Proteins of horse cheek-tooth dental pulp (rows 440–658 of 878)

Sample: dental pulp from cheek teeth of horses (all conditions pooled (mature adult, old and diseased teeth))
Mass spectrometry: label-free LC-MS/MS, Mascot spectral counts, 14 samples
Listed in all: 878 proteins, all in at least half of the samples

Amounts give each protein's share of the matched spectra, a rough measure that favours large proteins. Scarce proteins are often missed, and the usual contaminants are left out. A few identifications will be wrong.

440. COL18A1 Collagen type XVIII alpha 1 chain | 0.033%, detected in 12 of 14
441. RPS12 40S ribosomal protein S12 | 0.033%, detected in 11 of 14
442. RPL27A 60S ribosomal protein L27a | 0.033%, detected in 13 of 14
443. APOA1 Apolipoprotein E | 0.032%, detected in 11 of 14
444. BASP1 Brain abundant membrane attached signal protein 1 | 0.032%, detected in 12 of 14
445. FKBP9 peptidylprolyl isomerase | 0.032%, detected in 12 of 14
446. CTH Cystathionine gamma-lyase | 0.032%, detected in 12 of 14
447. UGP2 UTP--glucose-1-phosphate uridylyltransferase | 0.032%, detected in 13 of 14
448. FUBP1 Far upstream element binding protein 1 | 0.032%, detected in 9 of 14
449. GOT1 Aspartate aminotransferase | 0.031%, detected in 11 of 14
450. FTH1 Ferritin heavy chain | 0.031%, detected in 11 of 14
451. PGM1 Phosphoglucomutase 1 | 0.031%
452. ALDH1A3 Aldehyde dehydrogenase 1 family member A3 | 0.031%, detected in 11 of 14
453. HNRNPL Heteroous nuclear ribonucleoprotein L | 0.031%, detected in 11 of 14
454. CAPZA1 F-actin-capping protein subunit alpha | 0.031%, detected in 10 of 14
455. MAPRE1 Microtubule associated protein RP/EB family member 1 | 0.031%, detected in 11 of 14
456. RAB1A RAB1A, member RAS onco family | 0.031%, detected in 8 of 14
457. TALDO1 Transaldolase | 0.031%, detected in 11 of 14
458. SFXN3 Sidoreflexin | 0.031%, detected in 10 of 14
459. CSRP1 Cysteine and glycine rich protein 1 | 0.031%, detected in 8 of 14
460. LTA4H Leukotriene A4 hydrolase | 0.031%, detected in 13 of 14
461. EIF5A2 Eukaryotic translation initiation factor 5A | 0.031%, detected in 10 of 14
462. CMPK1 Cytidine/uridine monophosphate kinase 1 | 0.03%, detected in 11 of 14
463. ALDH7A1 aldehyde dehydrogenase (NAD(+)) | 0.03%, detected in 11 of 14
464. MVP Major vault protein | 0.03%, detected in 11 of 14
465. PABPC1 Polyadenylate-binding protein | 0.03%, detected in 10 of 14
466. TMED10 Transmembrane p24 trafficking protein 10 | 0.03%, detected in 13 of 14
467. NID1 Nidogen 1 | 0.03%, detected in 12 of 14
468. KANK2 KN motif and ankyrin repeat domains 2 | 0.03%, detected in 11 of 14
469. A0A3Q2HLK6 Acyl-CoA thioesterase 6 | 0.03%, detected in 10 of 14
470. ARHGDIB Rho GDP dissociation inhibitor beta | 0.029%, detected in 13 of 14
471. STPG4 Calmodulin 2 | 0.029%, detected in 12 of 14
472. IDH1 isocitrate dehydrogenase (NADP(+)) | 0.029%, detected in 10 of 14
473. SH3BGRL SH3 domain-binding glutamic acid-rich-like protein | 0.029%, detected in 10 of 14
474. ARPC1B Actin related protein 2/3 complex subunit 1B | 0.029%, detected in 13 of 14
475. ATP6V1A H(+)-transporting two-sector ATPase | 0.029%, detected in 13 of 14
476. H2AZ2 Histone H2A | 0.029%, detected in 11 of 14
477. RPL13A 60S ribosomal protein L13a | 0.029%, detected in 11 of 14
478. PTGES3 Prostaglandin E synthase 3 | 0.029%, detected in 12 of 14
479. AP2B1 AP complex subunit beta | 0.029%, detected in 12 of 14
480. ADD3 Adducin 3 | 0.028%, detected in 10 of 14
481. RDX Radixin | 0.028%, detected in 9 of 14
482. CNP 2',3'-cyclic-nucleotide 3'-phosphodiesterase | 0.028%, detected in 12 of 14
483. DDX39A RNA helicase | 0.028%, detected in 11 of 14
484. RPN2 Dolichyl-diphosphooligosaccharide--protein glycosyltransferase subunit 2 | 0.028%, detected in 11 of 14
485. TRIM2 Tripartite motif containing 2 | 0.028%, detected in 10 of 14
486. GALK1 Galactokinase 1 | 0.028%
487. LOC111771768 BTB domain-containing protein | 0.028%, detected in 12 of 14
488. MYL12A Myosin light chain 12A | 0.028%, detected in 12 of 14
489. NUDT5 Nudix hydrolase 5 | 0.028%, detected in 11 of 14
490. ILF3 Interleukin enhancer binding factor 3 | 0.027%, detected in 10 of 14
491. PGLS 6-phosphogluconolactonase | 0.027%, detected in 13 of 14
492. LMCD1 LIM and cysteine rich domains 1 | 0.027%, detected in 11 of 14
493. ALPL Alkaline phosphatase | 0.027%, detected in 11 of 14
494. RPS10 Ribosomal protein S10 | 0.027%, detected in 10 of 14
495. NONO Non-POU domain containing octamer binding | 0.027%, detected in 12 of 14
496. ASPN Asporin | 0.027%, detected in 11 of 14
497. RPL10A Ribosomal protein | 0.027%, detected in 13 of 14
498. GYG1 Glycogenin 1 | 0.027%, detected in 13 of 14
499. ADIPOQ Adiponectin D | 0.027%, detected in 13 of 14
500. EIF2S3B protein-synthesizing GTPase | 0.027%, detected in 12 of 14
501. A0A5F5PN84 AHNAK nucleoprotein 2 | 0.026%, detected in 10 of 14
502. GLO1 Lactoylglutathione lyase | 0.026%, detected in 10 of 14
503. RPL35A 60S ribosomal protein L35a | 0.026%, detected in 11 of 14
504. RPS23 40S ribosomal protein S23 | 0.026%, detected in 12 of 14
505. PYCR3 Pyrroline-5-carboxylate reductase | 0.026%, detected in 11 of 14
506. MARCKS Myristoylated alanine rich protein kinase C substrate | 0.026%, detected in 11 of 14
507. PALS2 Protein associated with LIN7 2, MAGUK p55 family member | 0.026%, detected in 10 of 14
508. EML4 EMAP like 4 | 0.026%, detected in 9 of 14
509. DBN1 Drebrin 1 | 0.026%, detected in 10 of 14
510. ADK Adenosine kinase | 0.026%, detected in 12 of 14
511. TMPO Thymopoietin | 0.026%, detected in 12 of 14
512. PTBP1 Polypyrimidine tract-binding protein 1 | 0.026%, detected in 8 of 14
513. SUCLG2 Succinate--CoA ligase | 0.025%, detected in 11 of 14
514. RPS21 40S ribosomal protein S21 | 0.025%, detected in 10 of 14
515. RPL9 60S ribosomal protein L9 | 0.025%, detected in 11 of 14
516. PSMB6 Proteasome subunit beta | 0.025%
517. HIBADH 3-hydroxyisobutyrate dehydrogenase | 0.025%, detected in 10 of 14
518. AP2M1 AP-2 complex subunit mu | 0.025%, detected in 11 of 14
519. AAMDC Adiposis associated Mth938 domain containing | 0.025%, detected in 10 of 14
520. DLST Dihydrolipoyllysine-residue succinyltransferase component of 2-oxoglutarate dehydrogenase complex, mitochondrial | 0.025%, detected in 11 of 14
521. H2AC5 Histone H2A | 0.024%, detected in 9 of 14
522. PYGB Alpha-1,4 glucan phosphorylase | 0.024%, detected in 10 of 14
523. COPB2 Coatomer subunit beta' | 0.024%, detected in 11 of 14
524. SERBP1 SERPINE1 mRNA binding protein 1 | 0.024%, detected in 10 of 14
525. FAHD2A Fumarylacetoacetate hydrolase domain containing 2A | 0.024%, detected in 10 of 14
526. PGRMC1 Progesterone receptor membrane component 1 | 0.024%, detected in 11 of 14
527. HNRNPAB Heteroous nuclear ribonucleoprotein A/B | 0.024%, detected in 9 of 14
528. PFKL ATP-dependent 6-phosphofructokinase | 0.024%, detected in 10 of 14
529. SRSF3 Serine and arginine rich splicing factor 3 | 0.024%, detected in 11 of 14
530. RPL26 Ribosomal protein L26 | 0.024%, detected in 10 of 14
531. PSMA5 Proteasome subunit alpha type | 0.024%, detected in 12 of 14
532. A0A3Q2GX72 Ig-like domain-containing protein | 0.024%, detected in 11 of 14
533. ATP5PF ATP synthase-coupling factor 6, mitochondrial | 0.024%, detected in 9 of 14
534. GAS2 Growth arrest specific 2 | 0.024%, detected in 9 of 14
535. LTF Lactotransferrin | 0.024%, detected in 7 of 14
536. PPIB Peptidyl-prolyl cis-trans isomerase | 0.024%, detected in 9 of 14
537. PFKM ATP-dependent 6-phosphofructokinase | 0.023%, detected in 10 of 14
538. RPS25 40S ribosomal protein S25 | 0.023%, detected in 10 of 14
539. KHSRP KH-type splicing regulatory protein | 0.023%, detected in 10 of 14
540. TYMP Thymidine phosphorylase | 0.023%, detected in 11 of 14
541. APMAP Adipocyte plasma membrane-associated protein | 0.023%, detected in 13 of 14
542. PADI2 Protein-arginine deiminase | 0.023%, detected in 11 of 14
543. EPB42 Erythrocyte membrane protein band 4.2 | 0.023%, detected in 10 of 14
544. HSPA4 Heat shock 70 kDa protein 4 | 0.023%, detected in 10 of 14
545. ADD1 Adducin 1 | 0.023%, detected in 12 of 14
546. MYLK Myosin light chain kinase, smooth muscle | 0.023%, detected in 8 of 14
547. PRKCSH Glucosidase 2 subunit beta | 0.022%, detected in 10 of 14
548. PSMD4 26S proteasome non-ATPase regulatory subunit 4 | 0.022%, detected in 10 of 14
549. ARPC2 Arp2/3 complex 34 kDa subunit | 0.022%, detected in 10 of 14
550. QSOX1 Sulfhydryl oxidase | 0.022%, detected in 11 of 14
551. COPE Coatomer subunit epsilon | 0.022%, detected in 9 of 14
552. A0A3Q2HX54 KRAS proto-oncogene, GTPase | 0.022%, detected in 12 of 14
553. PRKAR1A Protein kinase cAMP-dependent type I regulatory subunit alpha | 0.022%, detected in 11 of 14
554. RAB11A RAB11A, member RAS onco family | 0.022%, detected in 11 of 14
555. NSFL1C NSFL1 cofactor | 0.022%, detected in 9 of 14
556. MRC2 Mannose receptor C type 2 | 0.022%, detected in 10 of 14
557. PGM2 Phosphoglucomutase 2 | 0.022%, detected in 10 of 14
558. RHOG Ras homolog family member G | 0.022%, detected in 12 of 14
559. COX5B Cytochrome c oxidase subunit 5B, mitochondrial | 0.022%, detected in 10 of 14
560. CDH13 Cadherin 13 | 0.022%, detected in 11 of 14
561. USP14 Ubiquitin carboxyl-terminal hydrolase 14 | 0.022%, detected in 12 of 14
562. RPS15A 40S ribosomal protein S15a | 0.022%, detected in 8 of 14
563. CTNNB1 Beta catenin 1 | 0.022%, detected in 10 of 14
564. OXCT1 3-oxoacid CoA-transferase | 0.022%, detected in 11 of 14
565. KIF5C Kinesin-like protein | 0.021%, detected in 10 of 14
566. AK3 GTP:AMP phosphotransferase AK3, mitochondrial | 0.021%, detected in 9 of 14
567. CS Citrate synthase | 0.021%, detected in 11 of 14
568. HSD17B4 Hydroxysteroid 17-beta dehydrogenase 4 | 0.021%, detected in 12 of 14
569. RPL36 60S ribosomal protein L36 | 0.021%, detected in 9 of 14
570. SNCA Alpha-synuclein | 0.021%, detected in 8 of 14
571. SNRPD2 Small nuclear ribonucleoprotein Sm D2 | 0.021%, detected in 10 of 14
572. SF3B3 Splicing factor 3b subunit 3 | 0.021%, detected in 11 of 14
573. RHOA Ras homolog family member A | 0.021%, detected in 10 of 14
574. UQCRC1 Ubiquinol-cytochrome c reductase core protein 1 | 0.02%, detected in 10 of 14
575. MEAK7 MTOR associated protein, eak-7 homolog | 0.02%, detected in 11 of 14
576. GLIPR2 GLI pathosis related 2 | 0.02%, detected in 11 of 14
577. DYNC1I2 Dynein cytoplasmic 1 intermediate chain 2 | 0.02%, detected in 9 of 14
578. SMCHD1 Structural maintenance of chromosomes flexible hinge domain containing 1 | 0.02%, detected in 8 of 14
579. GAP43 Neuromodulin | 0.02%, detected in 9 of 14
580. SUCLA2 Succinate--CoA ligase | 0.02%, detected in 11 of 14
581. KTN1 Kinectin 1 | 0.02%, detected in 9 of 14
582. FERMT2 FERM domain containing kindlin 2 | 0.02%, detected in 11 of 14
583. MYO1C Myosin IC | 0.02%, detected in 10 of 14
584. USP5 Ubiquitin carboxyl-terminal hydrolase | 0.019%, detected in 11 of 14
585. COPG1 Coatomer subunit gamma | 0.019%, detected in 10 of 14
586. DDOST Dolichyl-diphosphooligosaccharide--protein glycosyltransferase 48 kDa subunit | 0.019%, detected in 10 of 14
587. GALM Galactose mutarotase | 0.019%, detected in 10 of 14
588. ETFB Electron transfer flavoprotein subunit beta | 0.019%, detected in 11 of 14
589. EIF2S1 Eukaryotic translation initiation factor 2 subunit 1 | 0.019%, detected in 12 of 14
590. DDX1 ATP-dependent RNA helicase | 0.019%, detected in 10 of 14
591. RPS27 40S ribosomal protein S27 | 0.019%, detected in 10 of 14
592. NACA NAC-A/B domain-containing protein | 0.019%, detected in 10 of 14
593. PDLIM4 PDZ and LIM domain 4 | 0.019%, detected in 9 of 14
594. TXN Thioredoxin | 0.019%, detected in 11 of 14
595. NPEPPS Aminopeptidase | 0.019%, detected in 10 of 14
596. RPS19 40S ribosomal protein S19 | 0.019%, detected in 10 of 14
597. C5 Complement C5 | 0.019%, detected in 11 of 14
598. PURA Purine rich element binding protein A | 0.019%, detected in 10 of 14
599. LOC111772842 Enoyl reductase (ER) domain-containing protein | 0.019%, detected in 9 of 14
600. LOC100054688 Xanthine dehydrogenase/oxidase | 0.019%, detected in 10 of 14
601. UBE2V2 Ubiquitin conjugating enzyme E2 V2 | 0.019%, detected in 8 of 14
602. S100A11 Protein S100 | 0.019%, detected in 9 of 14
603. RNH1 Ribonuclease inhibitor | 0.019%, detected in 9 of 14
604. GAPDHS Glyceraldehyde-3-phosphate dehydrogenase | 0.019%, detected in 9 of 14
605. CRYM Ketimine reductase mu-crystallin | 0.019%, detected in 9 of 14
606. NDUFS1 NADH:ubiquinone oxidoreductase core subunit S1 | 0.019%, detected in 9 of 14
607. RALB RAS like proto-onco B | 0.019%, detected in 10 of 14
608. RAD23B UV excision repair protein RAD23 | 0.018%, detected in 9 of 14
609. DYNC1LI2 Dynein light intermediate chain | 0.018%, detected in 10 of 14
610. COPA Coatomer subunit alpha | 0.018%, detected in 9 of 14
611. RAB5B RAB5B, member RAS onco family | 0.018%, detected in 11 of 14
612. TRA2B Transformer 2 beta homolog | 0.018%, detected in 12 of 14
613. H2BC20 Histone H2B | 0.018%, detected in 8 of 14
614. CTNNA1 Catenin alpha 1 | 0.018%, detected in 8 of 14
615. FBLN5 Fibulin 5 | 0.018%, detected in 11 of 14
616. LAMA4 Laminin subunit alpha 4 | 0.018%, detected in 8 of 14
617. LIMS2 LIM zinc finger domain containing 2 | 0.018%, detected in 11 of 14
618. RPS20 40S ribosomal protein S20 | 0.018%, detected in 9 of 14
619. GPX3 Glutathione peroxidase | 0.018%, detected in 11 of 14
620. EHD2 EH domain containing 2 | 0.017%, detected in 8 of 14
621. H1-5 H1.5 linker histone, cluster member | 0.017%, detected in 8 of 14
622. SEC23A Protein transport protein SEC23 | 0.017%, detected in 10 of 14
623. ITGA4 Integrin subunit alpha 4 | 0.017%, detected in 8 of 14
624. PAICS PurE domain-containing protein | 0.017%, detected in 9 of 14
625. AGT Angiotensinogen | 0.017%, detected in 10 of 14
626. MOV10 RNA helicase | 0.017%, detected in 10 of 14
627. COL5A2 Collagen type V alpha 2 chain | 0.017%, detected in 10 of 14
628. COL21A1 Collagen type XXI alpha 1 chain | 0.017%, detected in 11 of 14
629. VIT Vitrin | 0.017%, detected in 9 of 14
630. SOD2 Superoxide dismutase | 0.017%, detected in 11 of 14
631. NDUFA8 NADH dehydrogenase [ubiquinone] 1 alpha subcomplex subunit 8 | 0.017%, detected in 10 of 14
632. PTGFRN Prostaglandin F2 receptor inhibitor | 0.017%, detected in 9 of 14
633. ACLY ATP-citrate synthase | 0.017%, detected in 10 of 14
634. NNT proton-translocating NAD(P)(+) transhydrogenase | 0.017%, detected in 10 of 14
635. PRPS2 ribose-phosphate diphosphokinase | 0.017%, detected in 12 of 14
636. HSDL2 Hydroxysteroid dehydrogenase like 2 | 0.017%, detected in 10 of 14
637. PSMA3 Proteasome subunit alpha type | 0.017%, detected in 10 of 14
638. TJP1 Tight junction protein 1 | 0.017%, detected in 9 of 14
639. DECR1 2,4-dienoyl-CoA reductase 1 | 0.017%, detected in 7 of 14
640. IMPA1 Inositol-1-monophosphatase | 0.017%, detected in 10 of 14
641. FAH Fumarylacetoacetase | 0.017%, detected in 11 of 14
642. RPL32 Ribosomal protein L32 | 0.017%, detected in 9 of 14
643. C9 Complement C9 | 0.017%, detected in 9 of 14
644. NDRG1 N-myc downstream regulated 1 | 0.017%, detected in 9 of 14
645. SNRNP70 U1 small nuclear ribonucleoprotein 70 kDa | 0.016%, detected in 10 of 14
646. GSTM3 Glutathione S-transferase | 0.016%, detected in 9 of 14
647. PSMA7 Proteasome subunit alpha type | 0.016%
648. RPLP0 Ribosomal protein lateral stalk subunit P0 | 0.016%, detected in 9 of 14
649. PDLIM5 PDZ and LIM domain 5 | 0.016%, detected in 10 of 14
650. SRSF6 Serine and arginine rich splicing factor 6 | 0.016%, detected in 7 of 14
651. UBA52 Ubiquitin-60S ribosomal protein L40 | 0.016%, detected in 9 of 14
652. DARS1 Aspartate--tRNA ligase, cytoplasmic | 0.016%, detected in 10 of 14
653. NANS N-acetylneuraminate synthase | 0.016%, detected in 9 of 14
654. SPP2 Secreted phosphoprotein 24 | 0.016%, detected in 8 of 14
655. CRKL CRK like proto-onco, adaptor protein | 0.015%, detected in 10 of 14
656. ARL8B ADP ribosylation factor like GTPase 8B | 0.015%, detected in 11 of 14
657. LTBP1 Latent transforming growth factor beta binding protein 1 | 0.015%, detected in 9 of 14
658. DPYD Dihydropyrimidine dehydrogenase | 0.015%, detected in 8 of 14